# Oryza sativa P0594D10.135 (40S ribosomal protein S6)

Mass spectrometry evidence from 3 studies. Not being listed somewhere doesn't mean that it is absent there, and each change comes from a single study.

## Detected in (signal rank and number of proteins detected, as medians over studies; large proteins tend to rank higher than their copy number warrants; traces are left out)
  seedling: #240 of 4200 (1 study)
  seed: #560 of 6000 (1 study)
  leaf: #1700 of 7700 (2 studies, 1400 to 2000)

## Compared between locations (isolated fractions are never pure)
  seed vs leaf — Oryza sativa — 5.4x higher (n=3)